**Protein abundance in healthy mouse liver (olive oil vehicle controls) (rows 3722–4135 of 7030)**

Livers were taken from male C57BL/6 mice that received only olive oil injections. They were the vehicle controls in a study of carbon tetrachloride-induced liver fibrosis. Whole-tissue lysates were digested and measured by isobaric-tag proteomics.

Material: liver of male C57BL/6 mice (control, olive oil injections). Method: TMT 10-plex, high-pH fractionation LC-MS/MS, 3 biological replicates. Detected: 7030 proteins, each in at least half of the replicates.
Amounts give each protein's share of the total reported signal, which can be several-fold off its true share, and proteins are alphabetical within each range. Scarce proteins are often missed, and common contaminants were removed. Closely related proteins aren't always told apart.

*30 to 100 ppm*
* Aagab
* Abcd2
* Abhd17b
* Abhd3
* Ablim3
* Abraxas2
* Acot2
* Acot3/Acot5
* Acp2
* Acta1
* Adam10
* Adprh
* Ago3
* Agt
* Alas2
* Alkbh3
* Amy1
* Anp32e
* Arl15
* Arl5a
* Arl8b
* Armc10
* Armc6
* Armh3
* Ash2l
* Asns
* Atg4a
* Atxn3
* B4gat1
* Babam1
* Bcam
* Bcap29
* Bcat2
* Bcl11b/Ikzf5/Bcl11a
* Bhmt2
* Bicd2
* Bmp1
* Brd3
* C2cd2l
* Camk2g
* Capn7
* Carhsp1
* Cbx8
* Ccdc50
* Cdc123
* Cfap298
* Cfap36
* Chchd2
* Chmp2b
* Chmp6
* Chp1
* Ckmt2
* Clcn2
* Clec16a
* Clip2
* Clp1
* Cmc4
* Cnn2
* Cnot11
* Cnot2
* Cnot4
* Coa3
* Cog2
* Commd8
* Copz2
* Coq8b
* Cox16
* Cox19
* Cox7b
* Cpeb4
* Cpsf4
* Cpsf7
* Crbn
* Crlf3
* Csnk1d
* Cstb
* Ctdp1
* Ctdsp1
* Ctsl
* Cygb
* Cyp2j6
* Cyp4a14
* Cyp4f3
* Dcaf7
* Dennd10
* Dhrs3
* Dnaaf10
* Dnajb6
* Dnajc8
* Dock4
* Dock9
* Dpagt1
* Dpep1
* Drap1
* Dusp12
* Dusp3
* Dynll1
* Ears2
* Ebna1bp2
* Edc3
* Edem3
* Eef2k
* Ehd2
* Ei24
* Elp6
* Emc10
* Emd
* Erlin1
* Errfi1
* Etfrf1
* Exosc3
* F12
* F13a1
* Fadd
* Fads6
* Fam107b
* Fam210a
* Fbln2
* Fbxl20
* Fen1
* Fgl1
* Fibp
* Fmc1
* Foxk1
* Fxr2
* Fyb1
* Gab1
* Gbp1
* Gdap2
* Gde1
* Ggact
* Ggct
* Ghr
* Git2
* Glrx2
* Gltp
* Gltpd2
* Gm2a
* Gnai3
* Gosr2
* Gpkow
* Grwd1
* Gtf2b
* Gtf3c5
* H1-1
* Hck
* Heatr3
* Helb
* Herpud1
* Hexa
* Hgsnat
* Hhex
* Hmgb3
* Homer1
* Hsdl1
* Hspa12b
* Iba57
* Ifit2
* Igkv12-41
* Ikbkg
* Il1rap
* Il6st
* Ints3
* Ipo8
* Irgq
* Itgam
* Itgb5
* Iws1
* Kdm1a
* Kdsr
* Khnyn
* Kpna2
* Lama4
* Lamp1
* Lamtor5
* Leo1
* Letmd1
* Lipe
* Lrrc41
* Lrrfip2
* Lsm12
* Lsm7
* Luc7l
* Lzic
* Man1b1
* Map2k1
* Mast3
* Mboat7
* Med16
* Mettl16
* Mgat1
* Micu1
* Mlx
* Mrpl14
* Mrpl27
* Mrpl28
* Mrpl30
* Mrpl34
* Mrpl52
* Mrpl57
* Mrps11
* Mrps14
* Mrps18b
* Mrps21
* Mrps25
* Mrps28
* Mrps6
* Msrb2
* Mt-Cyb
* mt-Nd2
* Mta1
* Mtif3
* Mtmr1
* Mtmr3
* Mtnd1
* Mtres1
* Naa38
* Ncf1
* Nckap1l
* Ncor1
* Nectin2
* Nf1
* Nfic
* Nherf2
* Niban2
* Nipbl
* Nol11
* Nol8
* Nop16
* Npc1
* Nptn
* Nrbp2
* Nrn1
* Nrp1
* Nup43
* Otud4
* Oxa1l
* Pakap
* Palm
* Pals1
* Pard3
* Pars2
* Paxbp1
* Pea15
* Phlda1
* Pigu
* Pik3cb
* Pin4
* Pip4p1
* Pisd
* Pithd1
* Plekho2
* Plxnc1
* Pnkd
* Pnpla7
* Poglut1
* Ppm1k
* Ppp1r8
* Ppp2r1b
* Prkd3
* Prkg1
* Prmt3
* Psme3ip1
* Ptcd1
* Ptgr1
* Ptk7
* Ptpn9
* Pum3
* Pxmp2
* Splicing factor C9orf78 homolog (Q3TQI7)
* Uncharacterized protein C14orf93 homolog (Q8K2W9)
* Qki
* Rab43
* Rab8b
* Rabif
* Rabl3
* Ranbp10
* Rap1a
* Rbbp5
* Rbm12
* Rbms1
* Rbx1
* Reep3
* Rheb
* Rmnd5a
* Rnf13
* Rnps1
* Rpl22l1
* Rrp1b
* Rtf2
* Sar1a
* Sash1
* Sdc4
* Sdhaf1
* Sdr42e1
* Selenow
* Serhl
* Serpinb8
* Sf3b5
* Sh3bp2
* Sh3glb1
* Shank3
* Shc1
* Shfl
* Sik3
* Sirt4
* Slc10a1
* Slc16a1
* Slc16a10
* Slc23a1
* Slc29a1
* Slc30a7
* Slc38a10
* Slc39a14
* Slc6a13
* Smad4
* Smap
* Smap1
* Smg1
* Smoc1
* Snrnp27
* Snrpe
* Snx8
* Spcs1
* Specc1
* Spg11
* Sphk2
* Sptb
* Sptlc1
* Srbd1
* Srd5a1
* Srpk1
* Srpk2
* Srrm1
* Srsf3
* Ssr3
* St3gal3
* Stag1
* Stk11
* Stk24
* Stra6l
* Stx16
* Stxbp5
* Sugp1
* Syngr2
* Syvn1
* Tacc2
* Tamm41
* Tbc1d5
* Tbcb
* Tbck
* Tcea3
* Tgtp1/Tgtp2
* Tiam2
* Tle3
* Tmed3
* Tmem11
* Tmem120a
* Tmem186
* Tmem259
* Tmem87a
* Toe1
* Tomm40l
* Tor1a
* Tpp1
* Trafd1
* Triap1
* Trim65
* Trip10
* Trmt5
* Trrap
* Tspo
* Ttc1
* Tuba8
* Tubg1/Tubg2
* Tubgcp2
* Tubgcp3
* Twf2
* Ube2a
* Ube2e3
* Ube2j1
* Ube2o
* Ube2v1
* Uck1
* Ufm1
* Unc119b
* Unc13b
* Unc93b1
* Usp25
* Usp34
* Usp40
* Usp45
* Usp48
* Utp18
* Utp20
* Utp6
* Vasn
* Vps51
* Wasf2
* Washc3
* Wdr12
* Wdr3
* Wdr45
* Wdr7
* Wdtc1
* Wipf2
* Xpo4
* Ybx1
* Yif1a
* Ythdc1
* Ythdf1
* Zfyve26
* Zhx2
* Zng1